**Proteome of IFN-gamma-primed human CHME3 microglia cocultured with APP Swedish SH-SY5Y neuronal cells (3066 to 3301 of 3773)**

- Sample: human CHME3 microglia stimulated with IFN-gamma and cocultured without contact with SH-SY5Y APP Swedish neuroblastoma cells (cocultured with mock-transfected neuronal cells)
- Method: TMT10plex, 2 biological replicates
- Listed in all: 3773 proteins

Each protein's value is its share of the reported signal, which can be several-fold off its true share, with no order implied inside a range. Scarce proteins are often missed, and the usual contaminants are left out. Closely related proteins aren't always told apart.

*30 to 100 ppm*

| Gene | Name |
| --- | --- |
| A0A0A0MSD5 | Aldo-keto reductase family 1 member C2 |
| ACP1 | Acid phosphatase 1, soluble, isoform CRA_d |
| ACSF3 | Acyl-CoA synthetase family member 3, mitochondrial |
| ADAMTS1 | A disintegrin and metalloproteinase with thrombospondin motifs 1 |
| ADPGK | ADP-dependent glucokinase |
| AKAP8 | A-kinase anchor protein 8 |
| APAF1 | Apoptotic protease-activating factor 1 |
| APOL3 | Apolipoprotein L3 |
| ASAP2 | Arf-GAP with SH3 domain, ANK repeat and PH domain-containing protein 2 |
| ASPH | Aspartyl/asparaginyl beta-hydroxylase |
| ATG101 | Autophagy-related protein 101 |
| ATG9A | Autophagy-related protein 9A |
| ATP6AP2 | Renin receptor |
| ATP6V1F | V-type proton ATPase subunit F |
| ATP7A | Copper-transporting ATPase 1 |
| ATR | Serine/threonine-protein kinase ATR |
| AZGP1 | Zinc-alpha-2-glycoprotein |
| BHMT | Betaine--homocysteine S-methyltransferase 1 |
| BPGM | Bisphosphoglycerate mutase |
| BRD3 | Bromodomain-containing protein 3 |
| BRK1 | Protein BRICK1 |
| CACNA2D2 | Voltage-dependent calcium channel subunit alpha-2/delta-2 |
| CADM1 | Cell adhesion molecule 1 |
| CAMSAP2 | Calmodulin-regulated spectrin-associated protein 2 |
| CCDC117 | Coiled-coil domain-containing protein 117 |
| CCDC58 | Coiled-coil domain-containing protein 58 |
| CD276 | CD276 antigen |
| CDC45 | Cell division control protein 45 homolog |
| CDK2 | Cyclin-dependent kinase 2 |
| CDV3 | Protein CDV3 homolog |
| CEP112 | Centrosomal protein of 112 kDa |
| CEP290 | Centrosomal protein of 290 kDa |
| CGAS | Cyclic GMP-AMP synthase |
| CHD3 | Chromodomain-helicase-DNA-binding protein 3 |
| CIAO1 | Probable cytosolic iron-sulfur protein assembly protein CIAO1 |
| CNN3 | Calponin-3 |
| COIL | Coilin |
| CRABP1 | Cellular retinoic acid-binding protein 1 |
| CSRP1 | Cysteine and glycine-rich protein 1 |
| CTU2 | Cytoplasmic tRNA 2-thiolation protein 2 |
| CUL7 | Cullin-7 |
| CWC25 | Pre-mRNA-splicing factor CWC25 homolog |
| CWF19L1 | CWF19-like protein 1 |
| CWF19L2 | CWF19-like protein 2 |
| CYP51A1 | Lanosterol 14-alpha demethylase |
| DCX | Neuronal migration protein doublecortin |
| DDX51 | ATP-dependent RNA helicase DDX51 |
| DGKA | Diacylglycerol kinase |
| DHODH | Dihydroorotate dehydrogenase (quinone), mitochondrial |
| DHX40 | Probable ATP-dependent RNA helicase DHX40 |
| DLC1 | Rho GTPase-activating protein 7 |
| DNAAF5 | Dynein assembly factor 5, axonemal |
| DUSP23 | Dual specificity protein phosphatase 23 |
| ECI2 | Enoyl-CoA delta isomerase 2, mitochondrial |
| EEF1E1 |  |
| EEFSEC | Selenocysteine-specific elongation factor |
| EFNB2 | Ephrin-B2 |
| EHD4 | EH domain-containing protein 4 |
| ENY2 | Transcription and mRNA export factor ENY2 |
| ERH | Enhancer of rudimentary homolog |
| ETFDH | Electron transfer flavoprotein-ubiquinone oxidoreductase, mitochondrial |
| EXO1 | Exonuclease 1 |
| EXOC6B | Exocyst complex component 6B |
| F11R | Junctional adhesion molecule A |
| FAM111B | Serine protease FAM111B |
| FAM20B | Glycosaminoglycan xylosylkinase |
| FAM32A | Protein FAM32A |
| FNBP1 | FNBP1 protein |
| GABPA | GA-binding protein alpha chain |
| GADD45GIP1 | Large ribosomal subunit protein mL64 |
| GK | Glycerol kinase |
| GMPR2 | GMP reductase |
| GNAI1 | Guanine nucleotide-binding protein G(i) subunit alpha-1 |
| GNAI2 | Guanine nucleotide-binding protein G(i) subunit alpha-2 |
| GNL3L | Guanine nucleotide-binding protein-like 3-like protein |
| GPX7 | Glutathione peroxidase 7 |
| GTF3C5 | General transcription factor 3C polypeptide 5 |
| GUK1 | Guanylate kinase |
| GYG1 | Glycogenin-1 |
| HAUS7 | HAUS augmin-like complex subunit 7 |
| HELZ2 | 3'-5' exoribonuclease HELZ2 |
| HERC5 | E3 ISG15--protein ligase HERC5 |
| HKDC1 | Hexokinase HKDC1 |
| HOOK1 | Protein Hook homolog 1 |
| HSBP1 | Heat shock factor-binding protein 1 |
| HSD17B10 | 3-hydroxyacyl-CoA dehydrogenase type-2 |
| HSPG2 | Basement membrane-specific heparan sulfate proteoglycan core protein |
| IDI1 | Isopentenyl-diphosphate Delta-isomerase 1 |
| IFIT1 | Antiviral innate immune response effector IFIT1 |
| IMPDH1 | Inosine-5'-monophosphate dehydrogenase |
| ING5 | Inhibitor of growth protein 5 |
| INPP4A | Inositol polyphosphate-4-phosphatase type I A |
| INTS4 | Integrator complex subunit 4 |
| IPO8 | Importin-8 |
| IRS2 | Insulin receptor substrate 2 |
| ITGA1 | Integrin alpha-1 |
| ITGA6 | Integrin alpha-6 |
| ITPR3 | Inositol 1,4,5-trisphosphate-gated calcium channel ITPR3 |
| KANK2 | KN motif and ankyrin repeat domain-containing protein 2 |
| KDM5B | Lysine-specific demethylase 5B |
| KHDRBS3 | KH domain-containing, RNA-binding, signal transduction-associated protein 3 |
| LMAN2L | VIP36-like protein |
| LPCAT2 | Lysophosphatidylcholine acyltransferase 2 |
| LRCH3 | DISP complex protein LRCH3 |
| LRWD1 | Leucine-rich repeat and WD repeat-containing protein 1 |
| LSR | Lipolysis-stimulated lipoprotein receptor |
| LYZ | Lysozyme C |
| MACO1 | Macoilin |
| MAP1A | Microtubule-associated protein 1A |
| MAP1LC3B2 | Microtubule-associated protein 1 light chain 3 beta 2 |
| MAP2K6 | Dual specificity mitogen-activated protein kinase kinase 6 |
| MAVS | Mitochondrial antiviral-signaling protein |
| MCCC2 | Methylcrotonoyl-CoA carboxylase beta chain, mitochondrial |
| MFN1 | Mitofusin-1 |
| MFN2 | Mitofusin-2 |
| MFSD1 | Lysosomal dipeptide transporter MFSD1 |
| MND1 | Meiotic nuclear division protein 1 homolog |
| MOSPD2 | Motile sperm domain-containing protein 2 |
| MPP2 | MAGUK p55 subfamily member 2 |
| MRPL10 | Large ribosomal subunit protein uL10m |
| MRPL18 | Large ribosomal subunit protein uL18m |
| MTA1 | Metastasis-associated protein MTA1 |
| MTIF2 | Translation initiation factor IF-2, mitochondrial |
| MTPAP | Poly(A) RNA polymerase, mitochondrial |
| MTX3 | Metaxin-3 |
| MVK | Mevalonate kinase |
| MYO5A | Unconventional myosin-Va |
| NAA35 | N-alpha-acetyltransferase 35, NatC auxiliary subunit |
| NACC1 | Nucleus accumbens-associated protein 1 |
| NDUFA10 | NADH dehydrogenase [ubiquinone] 1 alpha subcomplex subunit 10, mitochondrial |
| NDUFA8 | NADH dehydrogenase [ubiquinone] 1 alpha subcomplex subunit 8 |
| NDUFAF3 | NADH dehydrogenase [ubiquinone] 1 alpha subcomplex assembly factor 3 |
| NDUFAF7 | NADH dehydrogenase [ubiquinone] complex I, assembly factor 7 |
| NDUFV1 | NADH dehydrogenase [ubiquinone] flavoprotein 1, mitochondrial |
| NEXN | Nexilin |
| NME7 | Nucleoside diphosphate kinase 7 |
| NOL8 | Nucleolar protein 8 |
| NPC1 | Niemann-Pick C1 protein |
| NSUN4 | 5-cytosine rRNA methyltransferase NSUN4 |
| NTMT1 | N-terminal Xaa-Pro-Lys N-methyltransferase 1 |
| NUB1 | NEDD8 ultimate buster 1 |
| ODR4 | Protein odr-4 homolog |
| OFD1 | Oral-facial-digital syndrome 1 protein |
| OGFOD3 | 2-oxoglutarate and iron-dependent oxygenase domain-containing protein 3 |
| OSBPL9 | Oxysterol-binding protein-related protein 9 |
| PCCA | Propionyl-CoA carboxylase alpha chain, mitochondrial |
| PCNT | Pericentrin |
| PDCD2L | Programmed cell death protein 2-like |
| PDCD4 | Programmed cell death protein 4 |
| PHLDA2 | Pleckstrin homology-like domain family A member 2 |
| PIH1D1 | PIH1 domain-containing protein 1 |
| PKN1 | Serine/threonine-protein kinase N1 |
| PLCD3 | 1-phosphatidylinositol 4,5-bisphosphate phosphodiesterase delta-3 |
| PLPBP | Pyridoxal phosphate homeostasis protein |
| PLSCR3 | Protein TMEM256-PLSCR3 |
| PPHLN1 | Periphilin-1 |
| PPIL3 | Peptidyl-prolyl cis-trans isomerase |
| PRKAR2B | cAMP-dependent protein kinase type II-beta regulatory subunit |
| PRPSAP1 | Phosphoribosyl pyrophosphate synthase-associated protein 1 |
| PRXL2A | Peroxiredoxin-like 2A |
| PSMD10 | 26S proteasome non-ATPase regulatory subunit 10 |
| PSMD9 | 26S proteasome non-ATPase regulatory subunit 9 |
| PUS7L | Pseudouridylate synthase PUS7L |
| RAB22A | Ras-related protein Rab-22A |
| RABL6 | Chromosome 9 open reading frame 86, isoform CRA_b |
| RASA2 | Ras GTPase-activating protein 2 |
| RASA3 | Ras GTPase-activating protein 3 |
| RBM15B | Putative RNA-binding protein 15B |
| RBP7 | Retinoid-binding protein 7 |
| RCN3 | Reticulocalbin-3 |
| RELL1 | RELT-like protein 1 |
| RINT1 | RAD50-interacting protein 1 |
| RIOX1 | Ribosomal oxygenase 1 |
| RIOX2 | Ribosomal oxygenase 2 |
| RNASEH2C | Ribonuclease H2 subunit C |
| RRP15 | RRP15-like protein |
| S100A16 | Protein S100-A16 |
| SEC11C | Signal peptidase complex catalytic subunit SEC11 |
| SEPT11 | Septin-11 |
| SERPINB1 | Leukocyte elastase inhibitor |
| SF1 | Splicing factor 1 |
| SHMT1 | Serine hydroxymethyltransferase, cytosolic |
| SKA3 | Spindle and kinetochore-associated protein 3 |
| SKIC2 | Superkiller complex protein 2 |
| SLC16A1 | Monocarboxylate transporter 1 |
| SLC30A9 | Proton-coupled zinc antiporter SLC30A9, mitochondrial |
| SLC38A10 | Solute carrier family 38 member 10 |
| SMARCAD1 | SWI/SNF-related matrix-associated actin-dependent regulator of chromatin subfamily A containing DEAD/H box 1 |
| SPATS2L | SPATS2-like protein |
| SPECC1L | Cytospin-A |
| SPRYD4 | SPRY domain-containing protein 4 |
| SQSTM1 | Sequestosome-1 |
| SREK1 | Splicing regulatory glutamine/lysine-rich protein 1 |
| SSR1 | Translocon-associated protein subunit alpha |
| STRN3 | Striatin-3 |
| STRN4 | Striatin-4 |
| SUN2 | SUN domain-containing protein 2 |
| SYNRG | Synergin gamma |
| TAF6L | TAF6-like RNA polymerase II p300/CBP-associated factor-associated factor 65 kDa subunit 6L |
| TBC1D10B | TBC1 domain family member 10B |
| TBL1X | F-box-like/WD repeat-containing protein TBL1X |
| TCEAL5 | Transcription elongation factor A protein-like 5 |
| TENM3 | Teneurin-3 |
| TNPO2 | Transportin-2 |
| TOP3A | DNA topoisomerase 3-alpha |
| TOPBP1 | DNA topoisomerase 2-binding protein 1 |
| TRIM24 | Transcription intermediary factor 1-alpha |
| TRIM33 | E3 ubiquitin-protein ligase TRIM33 |
| TRIP4 | Activating signal cointegrator 1 |
| TRUB1 | Pseudouridylate synthase TRUB1 |
| TSC1 | Hamartin |
| TSR3 | 18S rRNA aminocarboxypropyltransferase |
| TTC19 | Tetratricopeptide repeat protein 19, mitochondrial |
| TUBG1 | Tubulin gamma-1 chain |
| TUFT1 | Tuftelin |
| TWF2 | Twinfilin-2 |
| TXNDC12 | Thioredoxin domain-containing protein 12 |
| TXNDC15 | Thioredoxin domain-containing protein 15 |
| UAP1L1 | UDP-N-acetylhexosamine pyrophosphorylase-like protein 1 |
| UBE2K | Ubiquitin-conjugating enzyme E2 K |
| UBE3C | Ubiquitin-protein ligase E3C |
| UCKL1 | Uridine-cytidine kinase-like 1 |
| UFC1 | Ubiquitin-fold modifier-conjugating enzyme 1 |
| UIMC1 | BRCA1-A complex subunit RAP80 |
| USP36 | Ubiquitin carboxyl-terminal hydrolase 36 |
| VASP | Vasodilator-stimulated phosphoprotein |
| VEZT | Vezatin |
| VPS33B | Vacuolar protein sorting-associated protein 33B |
| VPS72 | Vacuolar protein sorting-associated protein 72 homolog |
| WDR33 | pre-mRNA 3' end processing protein WDR33 |
| WDR48 | WD repeat-containing protein 48 |
| WDR55 | WD repeat-containing protein 55 |
| YBX1 | Nuclease-sensitive element-binding protein 1 |
| YTHDF1 | YTH domain-containing family protein 1 |
| ZC3HAV1L | Zinc finger CCCH-type antiviral protein 1-like |
| ZFYVE19 | Abscission/NoCut checkpoint regulator |